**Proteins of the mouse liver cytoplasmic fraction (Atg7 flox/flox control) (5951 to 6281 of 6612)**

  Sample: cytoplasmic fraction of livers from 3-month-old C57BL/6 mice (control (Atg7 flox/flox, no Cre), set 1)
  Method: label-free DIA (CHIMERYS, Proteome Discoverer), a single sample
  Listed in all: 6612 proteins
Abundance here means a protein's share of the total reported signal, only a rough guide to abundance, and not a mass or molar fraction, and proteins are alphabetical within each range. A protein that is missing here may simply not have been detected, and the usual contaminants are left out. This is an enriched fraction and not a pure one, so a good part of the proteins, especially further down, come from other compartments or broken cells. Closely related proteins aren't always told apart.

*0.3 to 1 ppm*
  Ago3 – Protein argonaute-3; usual location: cytoplasm and p-body
  Aldh18a1 – Delta-1-pyrroline-5-carboxylate synthase; usual location: mitochondrion
  Bloc1s6 – Biogenesis of lysosome-related organelles complex 1 subunit 6; usual location: cytoplasm and membrane
  Bmp1 – Bone morphogenetic protein 1; usual location: Golgi and secreted
  Cep43 – Centrosomal protein 43; usual location: cytoplasm and cytoskeleton
  Eed – Polycomb protein EED; usual location: nucleus and chromosome
  Ercc1 – DNA excision repair protein ERCC-1; usual location: nucleus
  Fchsd2 – F-BAR and double SH3 domains protein 2; usual location: cytoplasm and cell junction
  Fgd3 – FYVE, RhoGEF and PH domain-containing protein 3; usual location: cytoplasm and cytoskeleton
  Ggnbp2 – Gametogenetin-binding protein 2; usual location: cytoplasmic vesicle
  IntS13 – Integrator complex subunit 13; usual location: nucleus and cytoplasm
  Itgb4 – Integrin beta-4; usual location: cell membrane and cell junction
  Lig3 – DNA ligase 3; usual location: nucleus
  Lpcat1 – Lysophosphatidylcholine acyltransferase 1; usual location: endoplasmic reticulum and Golgi
  Ltbp4 – Latent-transforming growth factor beta-binding protein 4; usual location: secreted and extracellular space
  Lztr1 – Leucine-zipper-like transcriptional regulator 1; usual location: endomembrane system and recycling endosome
  Manea – Glycoprotein endo-alpha-1,2-mannosidase; usual location: Golgi
  Map3k6 – Mitogen-activated protein kinase kinase kinase 6
  Marf1 – Meiosis regulator and mRNA stability factor 1; usual location: peroxisome
  Mfap1a – Microfibrillar-associated protein 1A; usual location: nucleus
  Nat8f5 – Probable N-acetyltransferase family 8 member 5; usual location: membrane
  Ncbp3 – Nuclear cap-binding protein subunit 3; usual location: nucleus and cytoplasm
  Ncor2 – Nuclear receptor corepressor 2; usual location: nucleus
  Nek1 – Serine/threonine-protein kinase Nek1; usual location: nucleus and cytoplasm
  Pals1 – Protein PALS1; usual location: Golgi and cell membrane
  Pdk4 – [Pyruvate dehydrogenase (acetyl-transferring)] kinase isozyme 4, mitochondrial; usual location: mitochondrion
  Pgcka1 – PDCD10 and GCKIII kinases-associated protein 1; usual location: cell membrane
  Pla2g7 – Platelet-activating factor acetylhydrolase; usual location: secreted and extracellular space
  Polr2m – DNA-directed RNA polymerase II subunit GRINL1A; usual location: nucleus
  Prkce – Protein kinase C epsilon type; usual location: cytoplasm and cytoskeleton
  Pum3 – Pumilio homolog 3; usual location: nucleus and nucleolus
  Q0VG49 – Uncharacterized protein C15orf61 homolog; usual location: secreted
  Ranbp6 – Ran-binding protein 6; usual location: cytoplasm and nucleus
  Rbms2 – RNA-binding motif, single-stranded-interacting protein 2; usual location: nucleus
  Rprd1a – Regulation of nuclear pre-mRNA domain-containing protein 1A; usual location: nucleus
  Samd4a – Protein Smaug homolog 1; usual location: cytoplasm and cell projection
  Shank3 – SH3 and multiple ankyrin repeat domains protein 3; usual location: cytoplasm and synapse
  Slc15a3 – Solute carrier family 15 member 3; usual location: lysosome and endosome membrane
  Sorl1 – Sortilin-related receptor; usual location: Golgi and endosome membrane
  Stap2 – Signal-transducing adaptor protein 2; usual location: cytoplasm and membrane
  Tab2 – TGF-beta-activated kinase 1 and MAP3K7-binding protein 2; usual location: membrane and endosome membrane
  Tceal5 – Transcription elongation factor A protein-like 5; usual location: nucleus
  Tex10 – Testis-expressed protein 10; usual location: nucleus and nucleolus
  Tfeb – Transcription factor EB; usual location: nucleus and cytoplasm
  Tmem179b – Transmembrane protein 179B; usual location: membrane
  Tmem263 – Transmembrane protein 263; usual location: membrane
  Tp53bp2 – Apoptosis-stimulating of p53 protein 2; usual location: cytoplasm and perinuclear region
  Trmt10a – tRNA methyltransferase 10 homolog A; usual location: nucleus and nucleolus
  Ttc5 – Tetratricopeptide repeat protein 5; usual location: nucleus and cytoplasm
  Vps13b – Intermembrane lipid transfer protein VPS13B; usual location: recycling endosome membrane and cytoplasmic vesicle
  Wdr74 – WD repeat-containing protein 74; usual location: nucleus and nucleolus

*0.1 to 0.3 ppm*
  Ablim3 – Actin-binding LIM protein 3; usual location: cytoplasm
  Abtb2 – Ankyrin repeat and BTB/POZ domain-containing protein 2
  Actmap – Actin maturation protease; usual location: cytoplasm
  Adamtsl2 – ADAMTS-like protein 2; usual location: secreted
  Adissp – Adipose-secreted signaling protein; usual location: secreted
  Aldh1a2 – Retinal dehydrogenase 2; usual location: cytoplasm
  Alox12 – Polyunsaturated fatty acid lipoxygenase ALOX12; usual location: cytoplasm and cytosol
  Angptl6 – Angiopoietin-related protein 6; usual location: secreted
  Ankh – Mineralization regulator ANKH; usual location: cell membrane
  Ankrd49 – Ankyrin repeat domain-containing protein 49; usual location: nucleus
  Ankrd52 – Serine/threonine-protein phosphatase 6 regulatory ankyrin repeat subunit C
  Aox2 – Aldehyde oxidase 2; usual location: cytoplasm
  Ap5m1 – AP-5 complex subunit mu-1; usual location: cytoplasm and cytosol
  Arap2 – Arf-GAP with Rho-GAP domain, ANK repeat and PH domain-containing protein 2; usual location: cytoplasm
  Arap3 – Arf-GAP with Rho-GAP domain, ANK repeat and PH domain-containing protein 3; usual location: cytoplasm and cell membrane
  Arfip2 – Arfaptin-2; usual location: Golgi
  Arl2bp – ADP-ribosylation factor-like protein 2-binding protein; usual location: cytoplasm and mitochondrion
  Arnt – Aryl hydrocarbon receptor nuclear translocator; usual location: nucleus
  Art4 – Ecto-ADP-ribosyltransferase 4; usual location: membrane and cell membrane
  Atg101 – Autophagy-related protein 101; usual location: cytoplasm and preautophagosomal structure
  Atp11b – Phospholipid-transporting ATPase IF; usual location: recycling endosome membrane and early endosome
  Atp13a3 – Polyamine-transporting ATPase 13A3; usual location: recycling endosome membrane and early endosome membrane
  Atp7a – Copper-transporting ATPase 1; usual location: Golgi and cell membrane
  Atp8a1 – Phospholipid-transporting ATPase IA; usual location: cytoplasmic vesicle and secretory vesicle
  Atp8b1 – Phospholipid-transporting ATPase IC; usual location: cell membrane and apical cell membrane
  B3GNT2 – N-acetyllactosaminide beta-1,3-N-acetylglucosaminyltransferase 2; usual location: Golgi
  Bco1 – Beta,beta-carotene 15,15'-dioxygenase; usual location: cytoplasm and cytosol
  Bltp2 – Bridge-like lipid transfer protein family member 2; usual location: cell membrane and endoplasmic reticulum
  Btk – Tyrosine-protein kinase BTK; usual location: cytoplasm and cell membrane
  Ca13 – Carbonic anhydrase 13
  Camkk2 – Calcium/calmodulin-dependent protein kinase kinase 2; usual location: nucleus and cytoplasm
  Camsap2 – Calmodulin-regulated spectrin-associated protein 2; usual location: cytoplasm and cytoskeleton
  Ccdc117 – Coiled-coil domain-containing protein 117; usual location: cytoplasm and cytoskeleton
  Ccdc186 – Coiled-coil domain-containing protein 186
  Ccdc88b – Coiled-coil domain-containing protein 88B; usual location: membrane and cytoplasm
  Cd48 – CD48 antigen; usual location: cell membrane and membrane raft
  Cd84 – SLAM family member 5; usual location: cell membrane
  Cdc14b – Dual specificity protein phosphatase CDC14B; usual location: nucleus and nucleolus
  Cdc27 – Cell division cycle protein 27 homolog; usual location: nucleus and cytoplasm
  Cdh13 – Cadherin-13; usual location: cell membrane and cytoplasm
  Cdhr5 – Cadherin-related family member 5; usual location: apical cell membrane and cell projection
  Cfap418 – Cilia- and flagella-associated protein 418; usual location: cytoplasm and photoreceptor inner segment
  Chmp1a – Charged multivesicular body protein 1a; usual location: cytoplasm and endosome membrane
  Clec12a – C-type lectin domain family 12 member A; usual location: cell membrane
  Clic5 – Chloride intracellular channel protein 5; usual location: Golgi and cytoplasm
  Col15a1 – Collagen alpha-1(XV) chain; usual location: secreted and extracellular space
  Col3a1 – Collagen alpha-1(III) chain; usual location: secreted and extracellular space
  Col4a2 – Collagen alpha-2(IV) chain; usual location: secreted and extracellular space
  Col6a1 – Collagen alpha-1(VI) chain; usual location: secreted and extracellular space
  Crppa – D-ribitol-5-phosphate cytidylyltransferase; usual location: cytoplasm and cytosol
  Crtc1 – CREB-regulated transcription coactivator 1; usual location: cytoplasm and nucleus
  Cstf2t – Cleavage stimulation factor subunit 2 tau variant; usual location: nucleus
  Cyth4 – Cytohesin-4; usual location: cell membrane
  Dcdc2 – Doublecortin domain-containing protein 2; usual location: cell projection and cilium
  Dck – Deoxycytidine kinase; usual location: nucleus
  Ddx20 – Probable ATP-dependent RNA helicase DDX20; usual location: cytoplasm and nucleus
  Ddx28 – Probable ATP-dependent RNA helicase DDX28; usual location: nucleus and mitochondrion
  Dennd2d – DENN domain-containing protein 2D; usual location: cytoplasm
  Dgkd – Diacylglycerol kinase delta; usual location: cell membrane and membrane
  Dgkq – Diacylglycerol kinase theta; usual location: cytoplasm and cytosol
  Dlc1 – Rho GTPase-activating protein 7; usual location: cytoplasm and cell junction
  Dmtn – Dematin; usual location: cytoplasm and cytosol
  Dnajc9 – DnaJ homolog subfamily C member 9; usual location: nucleus and cytoplasm
  Dnmbp – Dynamin-binding protein; usual location: cytoplasm and Golgi
  Dock6 – Dedicator of cytokinesis protein 6; usual location: cytoplasm and perinuclear region
  Dpep1 – Dipeptidase 1; usual location: apical cell membrane and cell projection
  Edem1 – ER degradation-enhancing alpha-mannosidase-like protein 1; usual location: endoplasmic reticulum
  Ehd2 – EH domain-containing protein 2; usual location: cell membrane and membrane
  Eif2ak3 – Eukaryotic translation initiation factor 2-alpha kinase 3; usual location: endoplasmic reticulum
  Elp5 – Elongator complex protein 5; usual location: nucleus and cytoplasm
  Ern1 – Serine/threonine-protein kinase/endoribonuclease IRE1; usual location: endoplasmic reticulum
  Esr1 – Estrogen receptor; usual location: nucleus and cytoplasm
  Exoc3l4 – Exocyst complex component 3-like protein 4
  Fam241a – Uncharacterized protein FAM241A; usual location: membrane
  Fam76b – Protein FAM76B; usual location: nucleus
  Far1 – Fatty acyl-CoA reductase 1; usual location: peroxisome
  Fes – Tyrosine-protein kinase Fes/Fps; usual location: cytoplasm and cytosol
  Fgr – Tyrosine-protein kinase Fgr; usual location: cell membrane and cell projection
  Filip1l – Filamin A-interacting protein 1-like; usual location: cytoplasm and membrane
  Fnip1 – Folliculin-interacting protein 1; usual location: lysosome and cytoplasm
  Ftsj3 – pre-rRNA 2'-O-ribose RNA methyltransferase FTSJ3; usual location: nucleus and nucleolus
  Fuca2 – Plasma alpha-L-fucosidase; usual location: secreted
  Gbp5 – Guanylate-binding protein 5; usual location: cytoplasmic vesicle membrane and Golgi
  Gdpd1 – Lysophospholipase D GDPD1; usual location: cytoplasm and membrane
  Gga2 – ADP-ribosylation factor-binding protein GGA2; usual location: Golgi and endosome membrane
  Glipr2 – Golgi-associated plant pathogenesis-related protein 1; usual location: Golgi
  Gmpr – GMP reductase 1
  Gna12 – Guanine nucleotide-binding protein subunit alpha-12; usual location: cell membrane and lateral cell membrane
  Golm1 – Golgi membrane protein 1; usual location: Golgi
  Gpatch2 – G patch domain-containing protein 2; usual location: nucleus and nucleolus
  Gpihbp1 – Glycosylphosphatidylinositol-anchored high density lipoprotein-binding protein 1; usual location: apical cell membrane and basolateral cell membrane
  Gtf2a1 – Transcription initiation factor IIA subunit 1; usual location: nucleus
  Gtf3c1 – General transcription factor 3C polypeptide 1; usual location: nucleus
  Gtpbp2 – GTP-binding protein 2
  H2-Aa – H-2 class II histocompatibility antigen, A-B alpha chain; usual location: membrane
  Hddc2 – 5'-deoxynucleotidase HDDC2
  Hebp2 – Heme-binding protein 2; usual location: cytoplasm and mitochondrion
  Hhex – Hematopoietically-expressed homeobox protein Hhex; usual location: nucleus and nuclear body
  Hps4 – BLOC-3 complex member HPS4
  Hps6 – BLOC-2 complex member HPS6; usual location: microsome membrane and cytoplasm
  Hsd3b2 – 3 beta-hydroxysteroid dehydrogenase/Delta 5-->4-isomerase type 2; usual location: endoplasmic reticulum and mitochondrion
  Hspbap1 – HSPB1-associated protein 1; usual location: cytoplasm
  Iap – IgE-binding protein
  Ifi27l2b – Interferon alpha-inducible protein 27-like protein 2B; usual location: mitochondrion
  Igf2bp2 – Insulin-like growth factor 2 mRNA-binding protein 2; usual location: nucleus and cytoplasm
  Ikbip – Inhibitor of nuclear factor kappa-B kinase-interacting protein; usual location: endoplasmic reticulum
  Ino80b – INO80 complex subunit B; usual location: nucleus and nucleolus
  Irf7 – Interferon regulatory factor 7; usual location: nucleus and cytoplasm
  Irs2 – Insulin receptor substrate 2; usual location: cytoplasm and cytosol
  Islr – Immunoglobulin superfamily containing leucine-rich repeat protein; usual location: secreted
  Itga4 – Integrin alpha-4; usual location: membrane
  Itm2c – Integral membrane protein 2C; usual location: lysosome and cell membrane
  Itpkc – Inositol-trisphosphate 3-kinase C; usual location: nucleus and cytoplasm
  Kank3 – KN motif and ankyrin repeat domain-containing protein 3
  Klhdc10 – Kelch domain-containing protein 10; usual location: nucleus and cytoplasm
  Klhl24 – Kelch-like protein 24; usual location: perikaryon and cell projection
  Kntc1 – Kinetochore-associated protein 1; usual location: cytoplasm and nucleus
  Lcn2 – Neutrophil gelatinase-associated lipocalin; usual location: secreted and cytoplasmic granule lumen
  Lemd3 – Inner nuclear membrane protein Man1; usual location: nucleus
  Lpl – Lipoprotein lipase; usual location: cell membrane and secreted
  Lrch1 – Leucine-rich repeat and calponin homology domain-containing protein 1; usual location: cytoplasm
  Lrrc25 – Leucine-rich repeat-containing protein 25; usual location: membrane and cytoplasm
  Ly6d – Lymphocyte antigen 6D; usual location: cell membrane
  Lysmd2 – LysM and putative peptidoglycan-binding domain-containing protein 2
  Man2a2 – Alpha-mannosidase 2x; usual location: Golgi
  Map1lc3a – Microtubule-associated protein 1 light chain 3 alpha; usual location: endomembrane system and cytoplasmic vesicle
  Map3k3 – Mitogen-activated protein kinase kinase kinase 3
  Map4k3 – Mitogen-activated protein kinase kinase kinase kinase 3
  Map4k4 – Mitogen-activated protein kinase kinase kinase kinase 4; usual location: cytoplasm
  Mapk9 – Mitogen-activated protein kinase 9; usual location: cytoplasm and nucleus
  Mb21d2 – Nucleotidyltransferase MB21D2
  Mblac1 – Metallo-beta-lactamase domain-containing protein 1; usual location: cytoplasm and cytosol
  Mdk – Midkine; usual location: secreted
  Mfsd6 – Major facilitator superfamily domain-containing protein 6; usual location: membrane
  Mgst2 – Microsomal glutathione S-transferase 2; usual location: endoplasmic reticulum and microsome membrane
  Micall2 – MICAL-like protein 2; usual location: cell membrane and cell junction
  Mief2 – Mitochondrial dynamics protein MID49; usual location: mitochondrion
  Misp – Mitotic interactor and substrate of PLK1; usual location: cell junction and focal adhesion
  Mki67 – Proliferation marker protein Ki-67; usual location: chromosome and nucleus
  Mlh1 – DNA mismatch repair protein Mlh1; usual location: nucleus and chromosome
  Moxd1 – DBH-like monooxygenase protein 1; usual location: endoplasmic reticulum
  Mta3 – Metastasis-associated protein MTA3; usual location: nucleus and cytoplasm
  Myct1 – Myc target protein 1; usual location: nucleus
  Myl9 – Myosin regulatory light polypeptide 9; usual location: cytoplasm and cytoskeleton
  Naaa – N-acylethanolamine-hydrolyzing acid amidase; usual location: lysosome and membrane
  Nacc1 – Nucleus accumbens-associated protein 1; usual location: nucleus and cytoplasm
  Ndor1 – NADPH-dependent diflavin oxidoreductase 1; usual location: cytoplasm and perinuclear region
  Ndufaf8 – NADH dehydrogenase [ubiquinone] 1 alpha subcomplex assembly factor 8; usual location: mitochondrion
  Nebl – LIM zinc-binding domain-containing Nebulette; usual location: cytoplasm
  Nemp1 – Nuclear envelope integral membrane protein 1; usual location: nucleus
  Ngfr – Tumor necrosis factor receptor superfamily member 16; usual location: cell membrane and cytoplasm
  Nhej1 – Non-homologous end-joining factor 1; usual location: nucleus and chromosome
  Nkap – NF-kappa-B-activating protein; usual location: nucleus
  Nom1 – Nucleolar MIF4G domain-containing protein 1; usual location: nucleus and nucleolus
  Nradd – Death domain-containing membrane protein NRADD; usual location: cell membrane and nucleus
  Nsun6 – tRNA (cytosine(72)-C(5))-methyltransferase NSUN6; usual location: cytoplasm
  Ntmt1 – N-terminal Xaa-Pro-Lys N-methyltransferase 1; usual location: nucleus
  Nudt18 – 8-oxo-dGDP phosphatase NUDT18
  Nup210 – Nuclear pore membrane glycoprotein 210; usual location: nucleus and nuclear pore complex
  Nup43 – Nucleoporin Nup43; usual location: chromosome and centromere
  Oas2 – 2'-5'-oligoadenylate synthase 2; usual location: cytoplasm and perinuclear region
  Obscn – Obscurin; usual location: cytoplasm and myofibril
  P01786 – Ig heavy chain V region MOPC 47A
  P2rx7 – P2X purinoceptor 7; usual location: cell membrane
  Pabir1 – P2R1A-PPP2R2A-interacting phosphatase regulator 1; usual location: nucleus and cytoplasm
  Pag1 – Phosphoprotein associated with glycosphingolipid-enriched microdomains 1; usual location: cell membrane
  Pak4 – Serine/threonine-protein kinase PAK 4; usual location: cytoplasm
  Panx1 – Pannexin-1; usual location: cell membrane and endoplasmic reticulum
  Pbp2 – Phosphatidylethanolamine-binding protein 2; usual location: cytoplasm
  Pdcd2l – Programmed cell death protein 2-like
  Pde4a – 3',5'-cyclic-AMP phosphodiesterase 4A; usual location: cytoplasm and cytosol
  Pdlim7 – PDZ and LIM domain protein 7; usual location: cytoplasm and cytoskeleton
  Pgap2 – Acyltransferase PGAP2; usual location: Golgi
  Pigx – GPI alpha-1,4-mannosyltransferase I, stabilizing subunit; usual location: endoplasmic reticulum
  Plekhm2 – Pleckstrin homology domain-containing family M member 2; usual location: cytoplasm and lysosome
  Plpp2 – Phospholipid phosphatase 2; usual location: membrane and cell membrane
  Plxna4 – Plexin-A4; usual location: cell membrane
  Pm20d2 – Xaa-Arg dipeptidase
  Pola1 – DNA polymerase alpha catalytic subunit; usual location: nucleus and cytoplasm
  Polr3c – DNA-directed RNA polymerase III subunit RPC3; usual location: nucleus
  Ppan – Suppressor of SWI4 1 homolog; usual location: nucleus and nucleolus
  Prkn – E3 ubiquitin-protein ligase parkin; usual location: cytoplasm and cytosol
  Prmt6 – Protein arginine N-methyltransferase 6; usual location: nucleus
  Ptdss2 – Phosphatidylserine synthase 2; usual location: endoplasmic reticulum and membrane
  Ptprb – Receptor-type tyrosine-protein phosphatase beta; usual location: membrane
  Ptpre – Receptor-type tyrosine-protein phosphatase epsilon; usual location: cell membrane and cytoplasm
  Ptrh1 – Probable peptidyl-tRNA hydrolase
  Ptrhd1 – Putative peptidyl-tRNA hydrolase PTRHD1
  Q3UE31 – Uncharacterized protein KIAA0930 homolog
  Q8C3W1 – Uncharacterized protein C1orf198 homolog; usual location: cytoplasm
  Q922M7 – Ashwin; usual location: nucleus
  R3hcc1 – R3H and coiled-coil domain-containing protein 1
  Rab2b – Ras-related protein Rab-2B; usual location: cell membrane and endoplasmic reticulum
  Rbm19 – Probable RNA-binding protein 19; usual location: nucleus and nucleolus
  Rbm28 – RNA-binding protein 28; usual location: nucleus and nucleolus
  Rbm5 – RNA-binding protein 5; usual location: nucleus
  Rftn1 – Raftlin; usual location: cell membrane and cytoplasm
  Rgp1 – RAB6A-GEF complex partner protein 2; usual location: cytoplasm and cytosol
  Rhoq – Rho-related GTP-binding protein RhoQ; usual location: cytoplasm and cell membrane
  Rilpl1 – RILP-like protein 1; usual location: cytoplasm and cytosol
  Riok1 – Serine/threonine-protein kinase RIO1; usual location: cytoplasm and cytosol
  Robo2 – Roundabout homolog 2; usual location: membrane
  Rpap2 – Putative RNA polymerase II subunit B1 CTD phosphatase Rpap2; usual location: cytoplasm and nucleus
  Rpf2 – Ribosome production factor 2 homolog; usual location: nucleus and nucleolus
  Rpl7l1 – Large ribosomal subunit protein uL30-like 1
  Rps6ka4 – Ribosomal protein S6 kinase alpha-4; usual location: nucleus
  Rtn1 – Reticulon-1; usual location: endoplasmic reticulum and Golgi
  S1pr1 – Sphingosine 1-phosphate receptor 1; usual location: cell membrane and endosome
  Sash3 – SAM and SH3 domain-containing protein 3
  Scamp5 – Secretory carrier-associated membrane protein 5; usual location: cell membrane and Golgi
  Scara3 – Scavenger receptor class A member 3; usual location: endoplasmic reticulum and Golgi
  Scarf1 – Scavenger receptor class F member 1; usual location: membrane
  Serpine2 – Glia-derived nexin; usual location: secreted and extracellular space
  Sesn2 – Sestrin-2; usual location: cytoplasm
  Setd1a – Histone-lysine N-methyltransferase SETD1A; usual location: nucleus and chromosome
  Sgk3 – Serine/threonine-protein kinase Sgk3; usual location: cytoplasmic vesicle and early endosome
  Sh3bp5 – SH3 domain-binding protein 5; usual location: cytoplasmic vesicle membrane and mitochondrion
  Sh3kbp1 – SH3 domain-containing kinase-binding protein 1; usual location: cytoplasm and cytoskeleton
  Sh3pxd2a – SH3 and PX domain-containing protein 2A; usual location: cytoplasm and cell projection
  Shroom3 – Protein Shroom3; usual location: cell junction and adherens junction
  Sike1 – Suppressor of IKBKE 1; usual location: cytoplasm
  Slc13a3 – Na(+)/dicarboxylate cotransporter 3; usual location: cell membrane
  Slc25a35 – Solute carrier family 25 member 35; usual location: mitochondrion
  Slc44a3 – Choline transporter-like protein 3; usual location: membrane
  Slc5a1 – Sodium/glucose cotransporter 1; usual location: apical cell membrane
  Slc7a8 – Large neutral amino acids transporter small subunit 2; usual location: cell membrane and basolateral cell membrane
  Smad1 – Mothers against decapentaplegic homolog 1; usual location: cytoplasm and nucleus
  Smap – Small acidic protein
  Smarcal1 – SWI/SNF-related matrix-associated actin-dependent regulator of chromatin subfamily A-like protein 1; usual location: nucleus
  Smpd4 – Sphingomyelin phosphodiesterase 4; usual location: endoplasmic reticulum and Golgi
  Snx24 – Sorting nexin-24; usual location: cytoplasmic vesicle membrane
  Srbd1 – S1 RNA-binding domain-containing protein 1
  Srek1 – Splicing regulatory glutamine/lysine-rich protein 1; usual location: nucleus
  St3gal6 – Type 2 lactosamine alpha-2,3-sialyltransferase; usual location: Golgi
  Sting1 – Stimulator of interferon genes protein; usual location: endoplasmic reticulum and cytoplasm
  Stn1 – CST complex subunit STN1; usual location: nucleus and chromosome
  Syf2 – Pre-mRNA-splicing factor SYF2; usual location: nucleus
  Tacc2 – Transforming acidic coiled-coil-containing protein 2; usual location: cytoplasm and nucleus
  Tbc1d23 – TBC1 domain family member 23; usual location: Golgi and cytoplasmic vesicle
  Tbc1d4 – TBC1 domain family member 4; usual location: cytoplasm
  Tbc1d8 – TBC1 domain family member 8
  Tcaf2 – TRPM8 channel-associated factor 2; usual location: cell membrane
  Tgfbr2 – TGF-beta receptor type-2; usual location: cell membrane and membrane raft
  Thoc5 – THO complex subunit 5 homolog; usual location: nucleus and cytoplasm
  Timm17a – Mitochondrial import inner membrane translocase subunit Tim17-A; usual location: mitochondrion
  Tlr9 – Toll-like receptor 9; usual location: endoplasmic reticulum and endosome
  Tmem119 – Transmembrane protein 119; usual location: cell membrane and cytoplasm
  Tmem161b – Transmembrane protein 161B; usual location: cell membrane
  Tmem201 – Transmembrane protein 201; usual location: nucleus
  Tmem30b – Cell cycle control protein 50B; usual location: cell membrane
  Tmem65 – Transmembrane protein 65; usual location: cell membrane and mitochondrion
  Tmem87b – Transmembrane protein 87B; usual location: Golgi
  Tnfaip2 – Tumor necrosis factor alpha-induced protein 2
  Tnrc6a – Trinucleotide repeat-containing gene 6A protein; usual location: cytoplasm and p-body
  Top2b – DNA topoisomerase 2-beta; usual location: nucleus and nucleolus
  Trim16 – Tripartite motif-containing protein 16; usual location: cytoplasm
  Trim41 – E3 ubiquitin-protein ligase TRIM41; usual location: cytoplasm and nucleus
  Trim7 – E3 ubiquitin-protein ligase TRIM7; usual location: nucleus and cytoplasm
  Tsku – Tsukushi; usual location: secreted
  Ttl – Tubulin--tyrosine ligase
  Tubb4a – Tubulin beta-4A chain; usual location: cytoplasm and cytoskeleton
  Tubgcp5 – Gamma-tubulin complex component 5; usual location: cytoplasm and cytoskeleton
  Tusc3 – Dolichyl-diphosphooligosaccharide--protein glycosyltransferase subunit TUSC3; usual location: endoplasmic reticulum
  Txndc11 – Thioredoxin domain-containing protein 11; usual location: endoplasmic reticulum
  Ubxn8 – UBX domain-containing protein 8; usual location: endoplasmic reticulum
  Usp18 – Ubl carboxyl-terminal hydrolase 18
  Usp46 – Ubiquitin carboxyl-terminal hydrolase 46; usual location: cytoplasm
  Usp9y – Ubiquitin carboxyl-terminal hydrolase 9Y
  Utp25 – U3 small nucleolar RNA-associated protein 25 homolog; usual location: nucleus and nucleolus
  Vangl1 – Vang-like protein 1; usual location: cell membrane
  Vcpkmt – Protein N-lysine methyltransferase METTL21D; usual location: cytoplasm
  Wdr43 – WD repeat-containing protein 43; usual location: nucleus and nucleolus
  Wipf1 – WAS/WASL-interacting protein family member 1; usual location: cytoplasmic vesicle and cytoplasm
  Wwp2 – NEDD4-like E3 ubiquitin-protein ligase WWP2; usual location: nucleus
  Zfand3 – AN1-type zinc finger protein 3
  Zfyve27 – Protrudin; usual location: recycling endosome membrane and endoplasmic reticulum
  Znf318 – Zinc finger protein 318; usual location: nucleus
  Znf787 – Zinc finger protein 787; usual location: nucleus
  Znf830 – Zinc finger protein 830; usual location: nucleus and chromosome
  Znhit6 – Box C/D snoRNA protein 1